Protein content of laser-microdissected dentate gyrus granule cell layer from wild-type mouse hippocampus (1 to 468 of 3745)

The granule cell layer of the dentate gyrus was cut by laser-capture microdissection from Nissl-stained sagittal brain sections of wild-type mice, pooling tissue from ten serial sections per sample, and analysed by label-free shotgun proteomics. Dentate granule cells are small, densely packed excitatory neurons that receive input from the entorhinal cortex and project to CA3.

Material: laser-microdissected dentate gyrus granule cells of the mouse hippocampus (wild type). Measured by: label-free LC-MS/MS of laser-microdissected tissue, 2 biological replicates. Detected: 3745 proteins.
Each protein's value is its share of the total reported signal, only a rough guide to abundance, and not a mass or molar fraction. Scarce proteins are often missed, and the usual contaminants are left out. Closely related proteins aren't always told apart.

symbol	protein	abundance (%)
Tuba1a	Tubulin alpha-1A chain	1.8
H2bc4/H2bc14/H2bc9	Histone H2B type 1-C/E/G	1.8
H2ac15	Histone H2A type 1-K	1.5
Actb	Actin, cytoplasmic 1	1.4
Tubb2a	Tubulin beta-2A chain	1.4
Tubb4b	Tubulin beta-4B chain	1.2
H4c1	Histone H4	1.1
H2ax	Histone H2AX	1
Ywhaz	14-3-3 protein zeta/delta	0.86
Hnrnpa2b1	Heterogeneous nuclear ribonucleoproteins A2/B1	0.8
Smc3	Structural maintenance of chromosomes protein 3	0.77
Gapdh	Glyceraldehyde-3-phosphate dehydrogenase	0.68
Calm3/Calm2/Calm1	Calmodulin-3	0.67
Camk2a	Calcium/calmodulin-dependent protein kinase type II subunit alpha	0.59
H3-3a/H3-5	Histone H3.3	0.57
Rps27a/Uba52/Ubb/…	Ubiquitin-ribosomal protein eS31 fusion protein	0.56
Atp5f1b	ATP synthase F(1) complex catalytic subunit beta, mitochondrial	0.56
Dpysl2	Dihydropyrimidinase-related protein 2	0.53
Tuba3a	Tubulin alpha-3 chain	0.51
Hsp90ab1	Heat shock protein HSP 90-beta	0.48
Hspa8	Heat shock cognate 71 kDa protein	0.48
Ppia	Peptidyl-prolyl cis-trans isomerase A	0.47
Ckb	Creatine kinase B-type	0.47
Mdh2	Malate dehydrogenase, mitochondrial	0.46
Ywhae	14-3-3 protein epsilon	0.46
Hnrnpk	Heterogeneous nuclear ribonucleoprotein K	0.45
Atp5f1a	ATP synthase F(1) complex subunit alpha, mitochondrial	0.44
Calb2	Calretinin	0.39
Eef1a1	Elongation factor 1-alpha 1	0.37
Snca	Alpha-synuclein	0.36
Ywhag	14-3-3 protein gamma	0.35
Aldoa	Fructose-bisphosphate aldolase A	0.35
Mdh1	Malate dehydrogenase, cytoplasmic	0.34
Tpi1	Triosephosphate isomerase	0.33
Slc25a4	ADP/ATP translocase 1	0.33
Pkm	Pyruvate kinase PKM	0.32
Hist2h2aa1/H2ac20	Histone H2A type 2-A	0.32
Tuba4a	Tubulin alpha-4A chain	0.32
Pebp1	Phosphatidylethanolamine-binding protein 1	0.31
Atp1b1	Sodium/potassium-transporting ATPase subunit beta-1	0.31
Gstm1	Glutathione S-transferase Mu 1	0.3
Hnrnpd	Heterogeneous nuclear ribonucleoprotein D0	0.3
Atp1a3	Sodium/potassium-transporting ATPase subunit alpha-3	0.29
Pgam1	Phosphoglycerate mutase 1	0.28
Sfpq	Splicing factor, proline- and glutamine-rich	0.28
Hnrnpa3	Heterogeneous nuclear ribonucleoprotein A3	0.28
Vdac1	Non-selective voltage-gated ion channel VDAC1	0.27
Acot9/Acot10	Acyl-coenzyme A thioesterase 9, mitochondrial	0.27
Camk2b	Calcium/calmodulin-dependent protein kinase type II subunit beta	0.26
Nsf	Vesicle-fusing ATPase	0.25
Tubb5	Tubulin beta-5 chain	0.25
Ywhab	14-3-3 protein beta/alpha	0.25
Pgk1	Phosphoglycerate kinase 1	0.24
Got1	Aspartate aminotransferase, cytoplasmic	0.23
Hnrnpu	Heterogeneous nuclear ribonucleoprotein U	0.23
Hsp90aa1	Heat shock protein HSP 90-alpha	0.23
Hmgb1	High mobility group protein B1	0.23
Set	Protein SET	0.23
Cfl1	Cofilin-1	0.23
Cltc	Clathrin heavy chain 1	0.23
Cox5a	Cytochrome c oxidase subunit 5A, mitochondrial	0.21
Mtco2	Cytochrome c oxidase subunit 2	0.21
Tubb4a	Tubulin beta-4A chain	0.21
Matr3	Matrin-3	0.21
Sptb	Spectrin beta chain, erythrocytic	0.21
Ahcyl1	S-adenosylhomocysteine hydrolase-like protein 1	0.21
Slc1a2	Excitatory amino acid transporter 2	0.21
Rplp2	Large ribosomal subunit protein P2	0.21
Sh3gl1	Endophilin-A2	0.21
Calb1	Calbindin	0.2
Atp5pb	ATP synthase peripheral stalk subunit b, mitochondrial	0.2
Atp6v1e1	V-type proton ATPase subunit E 1	0.2
Cse1l	Exportin-2	0.2
Hnrnph1	Heterogeneous nuclear ribonucleoprotein H	0.2
Sptan1	Spectrin alpha chain, non-erythrocytic 1	0.2
Sncb	Beta-synuclein	0.2
Hpca	Neuron-specific calcium-binding protein hippocalcin	0.2
Gdi1	Rab GDP dissociation inhibitor alpha	0.2
Hba	Hemoglobin subunit alpha	0.2
Eno1	Alpha-enolase	0.19
Gnao1	Guanine nucleotide-binding protein G(o) subunit alpha	0.19
Hnrnpc	Heterogeneous nuclear ribonucleoproteins C1/C2	0.19
Eno2	Gamma-enolase	0.19
Ppp3r1	Calcineurin subunit B type 1	0.18
Uba1	Ubiquitin-like modifier-activating enzyme 1	0.18
Prdx5	Peroxiredoxin-5, mitochondrial	0.18
Aco2	Aconitate hydratase, mitochondrial	0.18
Slc1a3	Excitatory amino acid transporter 1	0.18
Hspd1	60 kDa heat shock protein, mitochondrial	0.18
Uchl1	Ubiquitin carboxyl-terminal hydrolase isozyme L1	0.18
Pea15	Astrocytic phosphoprotein PEA-15	0.18
Ppp1r13b	Apoptosis-stimulating of p53 protein 1	0.18
Caprin1	Caprin-1	0.17
Anp32a	Acidic leucine-rich nuclear phosphoprotein 32 family member A	0.17
H1-3	Histone H1.3	0.17
Ldhb	L-lactate dehydrogenase B chain	0.17
Hnrnpl	Heterogeneous nuclear ribonucleoprotein L	0.17
Ppp3ca	Protein phosphatase 3 catalytic subunit alpha	0.17
Prdx2	Peroxiredoxin-2	0.16
Cs	Citrate synthase, mitochondrial	0.16
Npm1	Nucleophosmin	0.16
Atp6v1a	V-type proton ATPase catalytic subunit A	0.16
Syn2	Synapsin-2	0.16
Ddx5	Probable ATP-dependent RNA helicase DDX5	0.16
Vamp2	Vesicle-associated membrane protein 2	0.15
Rplp1	Large ribosomal subunit protein P1	0.15
Atp5f1d	ATP synthase F(1) complex subunit delta, mitochondrial	0.15
Rps25	Small ribosomal subunit protein eS25	0.15
Gnb1	Guanine nucleotide-binding protein G(I)/G(S)/G(T) subunit beta-1	0.15
Ncdn	Neurochondrin	0.15
Kiaa1671	Uncharacterized protein KIAA1671	0.15
Hnrnpdl	Heterogeneous nuclear ribonucleoprotein D-like	0.15
Srsf3	Serine/arginine-rich splicing factor 3	0.15
Got2	Aspartate aminotransferase, mitochondrial	0.15
Cplx1	Complexin-1	0.15
Nono	Non-POU domain-containing octamer-binding protein	0.15
Ywhah	14-3-3 protein eta	0.14
Dnm1	Dynamin-1	0.14
H2bc26	Histone H2B type 3-B	0.14
Taldo1	Transaldolase	0.14
Gpi	Glucose-6-phosphate isomerase	0.14
Ckmt1	Creatine kinase U-type, mitochondrial	0.14
Pura	Transcriptional activator protein Pur-alpha	0.14
Hpcal4	Hippocalcin-like protein 4	0.14
Thy1	Thy-1 membrane glycoprotein	0.14
Idh3a	Isocitrate dehydrogenase [NAD] subunit alpha, mitochondrial	0.13
Arf3/Arf1	ADP-ribosylation factor 3	0.13
Eef1b	Elongation factor 1-beta	0.13
Ldha	L-lactate dehydrogenase A chain	0.13
Hnrnpab	Heterogeneous nuclear ribonucleoprotein A/B	0.13
Prdx4	Peroxiredoxin-4	0.13
Rab6b	Ras-related protein Rab-6B	0.13
Mapk1	Mitogen-activated protein kinase 1	0.13
Basp1	Brain acid soluble protein 1	0.13
Ncl	Nucleolin	0.13
Gnb2	Guanine nucleotide-binding protein G(I)/G(S)/G(T) subunit beta-2	0.13
Stxbp1	Syntaxin-binding protein 1	0.13
Syn1	Synapsin-1	0.13
Fkbp3	Peptidyl-prolyl cis-trans isomerase FKBP3	0.13
Ndufa4	Cytochrome c oxidase subunit NDUFA4	0.13
Mbp	Myelin basic protein	0.13
Erh	Enhancer of rudimentary homolog	0.12
Hnrnpm	Heterogeneous nuclear ribonucleoprotein M	0.12
Khdrbs1	KH domain-containing, RNA-binding, signal transduction-associated protein 1	0.12
Glul	Glutamine synthetase	0.12
Prdx6	Peroxiredoxin-6	0.12
Slc25a3	Solute carrier family 25 member 3	0.12
Map1a	Microtubule-associated protein 1A	0.12
Tpr	Nucleoprotein TPR	0.12
Cox7a2	Cytochrome c oxidase subunit 7A2, mitochondrial	0.12
Hspa5	Endoplasmic reticulum chaperone BiP	0.12
Gstp1	Glutathione S-transferase P 1	0.12
Fus	RNA-binding protein FUS	0.12
Rbmxl1	RNA binding motif protein, X-linked-like-1	0.12
Gfap	Glial fibrillary acidic protein	0.11
Safb	Scaffold attachment factor B1	0.11
Eef1a2	Elongation factor 1-alpha 2	0.11
Capza2	F-actin-capping protein subunit alpha-2	0.11
Srsf1	Serine/arginine-rich splicing factor 1	0.11
Prdx1	Peroxiredoxin-1	0.11
Uqcr10	Cytochrome b-c1 complex subunit 9	0.11
Macroh2a1	Core histone macro-H2A.1	0.11
Dynll2	Dynein light chain 2, cytoplasmic	0.11
Tppp	Tubulin polymerization-promoting protein	0.11
Cpne6	Copine-6	0.11
Atp6v1h	V-type proton ATPase subunit H	0.11
Tubb3	Tubulin beta-3 chain	0.11
H1-0	Histone H1.0	0.11
Atp5po	ATP synthase peripheral stalk subunit OSCP, mitochondrial	0.11
Crym	Ketimine reductase mu-crystallin	0.11
Clip2	CAP-Gly domain-containing linker protein 2	0.11
Atp5pd	ATP synthase peripheral stalk subunit d, mitochondrial	0.11
Rpl31	Large ribosomal subunit protein eL31	0.11
Syt1	Synaptotagmin-1	0.1
Arhgdia	Rho GDP-dissociation inhibitor 1	0.1
Celf2	CUGBP Elav-like family member 2	0.1
Hk1	Hexokinase-1	0.1
Hspe1	10 kDa heat shock protein, mitochondrial	0.1
Vcp	Transitional endoplasmic reticulum ATPase	0.1
Calr	Calreticulin	0.1
Sub1	Activated RNA polymerase II transcriptional coactivator p15	0.1
Pdia3	Protein disulfide-isomerase A3	0.1
Rab3a	Ras-related protein Rab-3A	0.1
Aldoc	Fructose-bisphosphate aldolase C	0.099
Atp5me	ATP synthase F(0) complex subunit e, mitochondrial	0.098
Ube2n	Ubiquitin-conjugating enzyme E2 N	0.098
Snap91	Clathrin coat assembly protein AP180	0.098
Syncrip	Heterogeneous nuclear ribonucleoprotein Q	0.098
Vdac2	Non-selective voltage-gated ion channel VDAC2	0.097
Rps10	Small ribosomal subunit protein eS10	0.097
Pdhb	Pyruvate dehydrogenase E1 component subunit beta, mitochondrial	0.097
Dbi	Acyl-CoA-binding protein	0.097
Gpm6a	Neuronal membrane glycoprotein M6-a	0.095
Crmp1	Dihydropyrimidinase-related protein 1	0.095
Uqcrc2	Cytochrome b-c1 complex subunit 2, mitochondrial	0.094
Park7	Parkinson disease protein 7 homolog	0.093
Gpd2	Glycerol-3-phosphate dehydrogenase, mitochondrial	0.092
Uqcrc1	Cytochrome b-c1 complex subunit 1, mitochondrial	0.091
Pfn1	Profilin-1	0.091
Hp1bp3	Heterochromatin protein 1-binding protein 3	0.091
Rps28	Small ribosomal subunit protein eS28	0.091
Srsf2	Serine/arginine-rich splicing factor 2	0.09
Cox4i1	Cytochrome c oxidase subunit 4 isoform 1, mitochondrial	0.09
Elavl1	ELAV-like protein 1	0.09
Glud1	Glutamate dehydrogenase 1, mitochondrial	0.09
Eef1g	Elongation factor 1-gamma	0.089
Sorbs1	Sorbin and SH3 domain-containing protein 1	0.089
Ddx39b	Spliceosome RNA helicase Ddx39b	0.089
Cct6a	T-complex protein 1 subunit zeta	0.089
Srsf4	Serine/arginine-rich splicing factor 4	0.089
Rpsa	Small ribosomal subunit protein uS2	0.088
Ncald	Neurocalcin-delta	0.088
Ppp2r1a	Serine/threonine-protein phosphatase 2A 65 kDa regulatory subunit A alpha isoform	0.088
Atp6v0d1	V-type proton ATPase subunit d 1	0.088
Pak1	Serine/threonine-protein kinase PAK 1	0.087
Dlat	Dihydrolipoyllysine-residue acetyltransferase component of pyruvate dehydrogenase complex, mitochondrial	0.087
Tpt1	Translationally-controlled tumor protein	0.087
Map2	Microtubule-associated protein 2	0.086
Dhx9	ATP-dependent RNA helicase A	0.086
H3c2/H3c1	Histone H3.2	0.086
Khsrp	Far upstream element-binding protein 2	0.085
Sptbn1	Spectrin beta chain, non-erythrocytic 1	0.085
Nme1	Nucleoside diphosphate kinase A	0.085
Ywhaq	14-3-3 protein theta	0.085
Ca2	Carbonic anhydrase 2	0.085
Fkbp1a	Peptidyl-prolyl cis-trans isomerase FKBP1A	0.085
Rab1a	Ras-related protein Rab-1A	0.084
Atp6v1b2	V-type proton ATPase subunit B, brain isoform	0.084
Hnrnpul2	Heterogeneous nuclear ribonucleoprotein U-like protein 2	0.084
Tardbp	TAR DNA-binding protein 43	0.084
Supt16h	FACT complex subunit SPT16	0.083
Otub1	Ubiquitin thioesterase OTUB1	0.083
Uqcrq	Cytochrome b-c1 complex subunit 8	0.083
Hnrnpa1	Heterogeneous nuclear ribonucleoprotein A1	0.083
Ndufs4	NADH dehydrogenase [ubiquinone] iron-sulfur protein 4, mitochondrial	0.082
Hsp90b1	Endoplasmin	0.082
Rab2a	Ras-related protein Rab-2A	0.082
Syngr3	Synaptogyrin-3	0.082
S100b	Protein S100-B	0.081
Slc25a5	ADP/ATP translocase 2	0.081
Rps4x	Small ribosomal subunit protein eS4	0.081
Pcbp1	Poly(rC)-binding protein 1	0.081
Mtatp8	ATP synthase F(0) complex subunit 8	0.081
Hdgf	Hepatoma-derived growth factor	0.08
Abat	4-aminobutyrate aminotransferase, mitochondrial	0.08
Rpl27a	Large ribosomal subunit protein uL15	0.08
Map1b	Microtubule-associated protein 1B	0.08
Rpl6	Large ribosomal subunit protein eL6	0.08
Rtn1	Reticulon-1	0.079
Snap25	Synaptosomal-associated protein 25	0.079
Tkt	Transketolase	0.079
Ap2b1	AP-2 complex subunit beta	0.079
Uqcrb	Cytochrome b-c1 complex subunit 7	0.078
Pdha1	Pyruvate dehydrogenase E1 component subunit alpha, somatic form, mitochondrial	0.078
Rbm3	RNA-binding protein 3	0.078
Sumo2	Small ubiquitin-related modifier 2	0.077
Atp1a2	Sodium/potassium-transporting ATPase subunit alpha-2	0.077
Pcbp2	Poly(rC)-binding protein 2	0.076
Vsnl1	Visinin-like protein 1	0.076
Cyc1	Cytochrome c1, heme protein, mitochondrial	0.075
Hnrnpa0	Heterogeneous nuclear ribonucleoprotein A0	0.075
Ak1	Adenylate kinase isoenzyme 1	0.075
Pygb	Glycogen phosphorylase, brain form	0.075
Elfn2	Protein phosphatase 1 regulatory subunit 29	0.074
Plp1	Myelin proteolipid protein	0.074
Syngr1	Synaptogyrin-1	0.073
Nop56	Nucleolar protein 56	0.073
Ptbp2	Polypyrimidine tract-binding protein 2	0.073
Lmnb2	Lamin-B2	0.072
Numa1	Nuclear mitotic apparatus protein 1	0.072
Rab10	Ras-related protein Rab-10	0.072
Atp6v0a1	V-type proton ATPase 116 kDa subunit a 1	0.072
Ube2v2	Ubiquitin-conjugating enzyme E2 variant 2	0.071
Rps13	Small ribosomal subunit protein uS15	0.071
Srsf7	Serine/arginine-rich splicing factor 7	0.07
Ndrg2	Protein NDRG2	0.07
Acot7	Cytosolic acyl coenzyme A thioester hydrolase	0.07
Rpl23a	Large ribosomal subunit protein uL23	0.07
Cox6c	Cytochrome c oxidase subunit 6C	0.069
Cyb5b	Cytochrome b5 type B	0.069
Mtpn	Myotrophin	0.069
Cap1	Adenylyl cyclase-associated protein 1	0.069
Syne1	Nesprin-1	0.069
Myef2	Myelin expression factor 2	0.069
Atp1a1	Sodium/potassium-transporting ATPase subunit alpha-1	0.069
Pspc1	Paraspeckle component 1	0.069
Dnm2	Dynamin-2	0.069
Cox6a1	Cytochrome c oxidase subunit 6A1, mitochondrial	0.068
Etf1	Eukaryotic peptide chain release factor subunit 1	0.068
Nckap1	Nck-associated protein 1	0.068
Eif4a2	Eukaryotic initiation factor 4A-II	0.068
Snrpe	Small nuclear ribonucleoprotein E	0.068
Hint1	Adenosine 5'-monophosphoramidase HINT1	0.067
Rtn3	Reticulon-3	0.067
Sh3gl2	Endophilin-A1	0.067
Hspa9	Stress-70 protein, mitochondrial	0.067
Sf3a1	Splicing factor 3A subunit 1	0.067
H1-4	Histone H1.4	0.066
Sh3bgrl3	SH3 domain-binding glutamic acid-rich-like protein 3	0.066
Hdgfl3	Hepatoma-derived growth factor-related protein 3	0.066
Cisd1	CDGSH iron-sulfur domain-containing protein 1	0.066
Tceal5	Transcription elongation factor A protein-like 5	0.066
Psmd11	26S proteasome non-ATPase regulatory subunit 11	0.066
Syp	Synaptophysin	0.066
Map1lc3a	Microtubule-associated protein 1 light chain 3 alpha	0.066
Ilf3	Interleukin enhancer-binding factor 3	0.066
Eif4h	Eukaryotic translation initiation factor 4H	0.066
Rps19	Small ribosomal subunit protein eS19	0.065
Stx1b	Syntaxin-1B	0.065
Ap2a2	AP-2 complex subunit alpha-2	0.065
Ddx1	ATP-dependent RNA helicase DDX1	0.065
Cend1	Cell cycle exit and neuronal differentiation protein 1	0.065
Gdi2	Rab GDP dissociation inhibitor beta	0.065
Rpl18	Large ribosomal subunit protein eL18	0.065
Nefm	Neurofilament medium polypeptide	0.064
Prdx3	Thioredoxin-dependent peroxide reductase, mitochondrial	0.064
Pfkm	ATP-dependent 6-phosphofructokinase, muscle type	0.064
Cox5b	Cytochrome c oxidase subunit 5B, mitochondrial	0.064
Pacsin1	Protein kinase C and casein kinase substrate in neurons protein 1	0.063
Ndufa13	NADH dehydrogenase [ubiquinone] 1 alpha subcomplex subunit 13	0.063
Psip1	PC4 and SFRS1-interacting protein	0.063
Rps8	Small ribosomal subunit protein eS8	0.063
Slc25a12	Electrogenic aspartate/glutamate antiporter SLC25A12, mitochondrial	0.062
Trim28	Transcription intermediary factor 1-beta	0.062
Septin7	Septin-7	0.062
U2af2	Splicing factor U2AF 65 kDa subunit	0.062
Cntn1	Contactin-1	0.061
Rpl13	Large ribosomal subunit protein eL13	0.061
Rps9	Small ribosomal subunit protein uS4	0.061
Txn	Thioredoxin	0.061
Rps18	Small ribosomal subunit protein uS13	0.061
Mapt	Microtubule-associated protein tau	0.06
Actr2	Actin-related protein 2	0.06
H2az2/H2az1	Histone H2A.V	0.06
Lmnb1	Lamin-B1	0.06
Dnah17	Dynein axonemal heavy chain 17	0.06
Apoo	MICOS complex subunit Mic26	0.06
Rps7	Small ribosomal subunit protein eS7	0.059
Clta	Clathrin light chain A	0.059
Psmb5	Proteasome subunit beta type-5	0.058
Hnrnph2	Heterogeneous nuclear ribonucleoprotein H2	0.058
Rpl11	Large ribosomal subunit protein uL5	0.058
Tnr	Tenascin-R	0.058
Ndufs1	NADH-ubiquinone oxidoreductase 75 kDa subunit, mitochondrial	0.058
Amph	Amphiphysin	0.058
Canx	Calnexin	0.058
Pgrmc1	Membrane-associated progesterone receptor component 1	0.057
Cotl1	Coactosin-like protein	0.057
Cpsf7	Cleavage and polyadenylation specificity factor subunit 7	0.057
Fh	Fumarate hydratase, mitochondrial	0.057
Eif5a	Eukaryotic translation initiation factor 5A-1	0.057
Tpm3	Tropomyosin alpha-3 chain	0.057
Snrpd1	Small nuclear ribonucleoprotein Sm D1	0.057
Prpf19	Pre-mRNA-processing factor 19	0.057
Napb	Beta-soluble NSF attachment protein	0.056
Actr3	Actin-related protein 3	0.056
Sv2a	Synaptic vesicle glycoprotein 2A	0.056
Acat1	Acetyl-CoA acetyltransferase, mitochondrial	0.056
Ncam1	Neural cell adhesion molecule 1	0.056
Lmna	Prelamin-A/C	0.056
Psma7	Proteasome subunit alpha type-7	0.056
Tcp1	T-complex protein 1 subunit alpha	0.055
Cenpv	Centromere protein V	0.055
Ranbp2	E3 SUMO-protein ligase RanBP2	0.055
Rpl7	Large ribosomal subunit protein uL30	0.055
Gpd1	Glycerol-3-phosphate dehydrogenase [NAD(+)], cytoplasmic	0.055
Dlst	Dihydrolipoyllysine-residue succinyltransferase component of 2-oxoglutarate dehydrogenase complex, mitochondrial	0.055
Mta1	Metastasis-associated protein MTA1	0.055
Snx1	Sorting nexin-1	0.054
Anxa6	Annexin A6	0.054
Eef2	Elongation factor 2	0.054
Rpl22	Large ribosomal subunit protein eL22	0.054
Psma6	Proteasome subunit alpha type-6	0.054
Wdr1	WD repeat-containing protein 1	0.054
Ndufb10	NADH dehydrogenase [ubiquinone] 1 beta subcomplex subunit 10	0.054
Dbn1	Drebrin	0.053
Rps3	Small ribosomal subunit protein uS3	0.053
Usp5	Ubiquitin carboxyl-terminal hydrolase 5	0.053
Gng2	Guanine nucleotide-binding protein G(I)/G(S)/G(O) subunit gamma-2	0.053
Naca	Nascent polypeptide-associated complex subunit alpha	0.053
Ahcyl2	Putative adenosylhomocysteinase 3	0.053
Sod2	Superoxide dismutase [Mn], mitochondrial	0.053
Hnrnpul1	Heterogeneous nuclear ribonucleoprotein U-like protein 1	0.053
Stip1	Stress-induced-phosphoprotein 1	0.052
Rplp0	Large ribosomal subunit protein uL10	0.052
Pfkl	ATP-dependent 6-phosphofructokinase, liver type	0.052
Pdia6	Protein disulfide-isomerase A6	0.052
Atp2b1	Plasma membrane calcium-transporting ATPase 1	0.052
Immt	MICOS complex subunit Mic60	0.052
Cbx3	Chromobox protein homolog 3	0.052
Pabpc1	Polyadenylate-binding protein 1	0.051
Rps17	Small ribosomal subunit protein eS17	0.051
Ptges3	Prostaglandin E synthase 3	0.051
Atp6v1f	V-type proton ATPase subunit F	0.051
Rps20	Small ribosomal subunit protein uS10	0.051
Ncoa1	Nuclear receptor coactivator 1	0.051
Dync1h1	Cytoplasmic dynein 1 heavy chain 1	0.051
Gstm5	Glutathione S-transferase Mu 5	0.05
Arpc4	Actin-related protein 2/3 complex subunit 4	0.05
Pcp4	Calmodulin regulator protein PCP4	0.05
Ndufa10	NADH dehydrogenase [ubiquinone] 1 alpha subcomplex subunit 10, mitochondrial	0.05
Atp2b2	Plasma membrane calcium-transporting ATPase 2	0.05
Rps3a	Small ribosomal subunit protein eS1	0.05
Dstn	Destrin	0.05
Gda	Guanine deaminase	0.05
Rab21	Ras-related protein Rab-21	0.05
RTRAF	RNA transcription, translation and transport factor protein	0.05
Rps12	Small ribosomal subunit protein eS12	0.049
Vdac3	Non-selective voltage-gated ion channel VDAC3	0.049
Ube2i	SUMO-conjugating enzyme UBC9	0.049
Cox7c	Cytochrome c oxidase subunit 7C, mitochondrial	0.049
Rbbp4	Histone-binding protein RBBP4	0.049
Mecp2	Methyl-CpG-binding protein 2	0.049
Cycs	Cytochrome c, somatic	0.049
Capzb	F-actin-capping protein subunit beta	0.049
Sucla2	Succinate--CoA ligase [ADP-forming] subunit beta, mitochondrial	0.049
Ctsd	Cathepsin D	0.048
Actn1	Alpha-actinin-1	0.048
Uba2	SUMO-activating enzyme subunit 2	0.048
Rps2	Small ribosomal subunit protein uS5	0.048
Hspa4	Heat shock 70 kDa protein 4	0.048
Cnp	2',3'-cyclic-nucleotide 3'-phosphodiesterase	0.048
Slc6a1	Sodium- and chloride-dependent GABA transporter 1	0.048
Alb	Albumin	0.048
Rpl5	Large ribosomal subunit protein uL18	0.048
Cand1	Cullin-associated NEDD8-dissociated protein 1	0.048
Tubb2b	Tubulin beta-2B chain	0.048
Rtcb	RNA-splicing ligase RtcB homolog	0.047
Atp5f1c	ATP synthase F(1) complex subunit gamma, mitochondrial	0.047
Prpf8	Pre-mRNA-processing-splicing factor 8	0.047
Acot13	Acyl-coenzyme A thioesterase 13	0.047
Pafah1b2	Platelet-activating factor acetylhydrolase IB subunit alpha2	0.047
Marcks	Myristoylated alanine-rich C-kinase substrate	0.047
Rpl9	Large ribosomal subunit protein uL6	0.047
Uqcrfs1	Cytochrome b-c1 complex subunit Rieske, mitochondrial	0.047
Gmfb	Glia maturation factor beta	0.047
Btf3l4	Transcription factor BTF3 homolog 4	0.047
Rpl12	Large ribosomal subunit protein uL11	0.047
Cct8	T-complex protein 1 subunit theta	0.047
Cct5	T-complex protein 1 subunit epsilon	0.047
Hspa12a	Heat shock 70 kDa protein 12A	0.047
Rpl19	Large ribosomal subunit protein eL19	0.046
Ap2a1	AP-2 complex subunit alpha-1	0.046
Sae1	SUMO-activating enzyme subunit 1	0.046
Lsamp	Limbic system-associated membrane protein	0.046
Zc3h11a	Zinc finger CCCH domain-containing protein 11A	0.046
Actbl2	Beta-actin-like protein 2	0.046
Rps11	Small ribosomal subunit protein uS17	0.046
Nudt21	Cleavage and polyadenylation specificity factor subunit 5	0.046
Scrn3	Secernin-3	0.046
C1qbp	Complement component 1 Q subcomponent-binding protein, mitochondrial	0.046
Vapa	Vesicle-associated membrane protein-associated protein A	0.046
Psma5	Proteasome subunit alpha type-5	0.046
Alyref/Alyref2	THO complex subunit 4	0.045
Rack1	Small ribosomal subunit protein RACK1	0.045
Purb	Transcriptional regulator protein Pur-beta	0.045
Ndufv2	NADH dehydrogenase [ubiquinone] flavoprotein 2, mitochondrial	0.045
Crocc	Rootletin	0.044
Cct2	T-complex protein 1 subunit beta	0.044
Ran	GTP-binding nuclear protein Ran	0.044
Mapre2	Microtubule-associated protein RP/EB family member 2	0.044
Rtn4	Reticulon-4	0.044
Eef1d	Elongation factor 1-delta	0.044
Phb1	Prohibitin 1	0.044
Hspa2	Heat shock-related 70 kDa protein 2	0.044
Bin1	Myc box-dependent-interacting protein 1	0.044
Rpl17	Large ribosomal subunit protein uL22	0.044
Rps14	Small ribosomal subunit protein uS11	0.043

Core histones (H2B, H2A, H4, H2AX, H3.3) rank among the most abundant proteins, consistent with a layer made largely of tightly packed small neuronal nuclei. Neuronal proteins such as CaMKII alpha and beta and calretinin are also prominent.